## Ile-Leu

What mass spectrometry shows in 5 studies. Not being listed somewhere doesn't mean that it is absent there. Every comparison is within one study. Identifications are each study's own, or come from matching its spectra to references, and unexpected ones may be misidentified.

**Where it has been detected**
- jejunum lumen (Homo sapiens) [1 study]
- intestinal lumen (Homo sapiens) [1 study]
- stool (Homo sapiens) [1 study]
- urine (Homo sapiens) [1 study]
- hippocampus (Mus musculus) [1 study]
- hypothalamus (Mus musculus) [1 study]
- medulla (Mus musculus) [1 study]
- midbrain (Mus musculus) [1 study]
- olfactory bulb (Mus musculus) [1 study]
- pons (Mus musculus) [1 study]
- thalamus (Mus musculus) [1 study]
- basal ganglia (Mus musculus) [1 study]
- gonad (Palaemon serratus) [1 study]
- hepatopancreas (Palaemon serratus) [1 study]

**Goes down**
- male vs female gonads, in gonads of adult male Palaemon serratus prawns vs gonads of adult female Palaemon serratus prawns: 12-fold (n=10)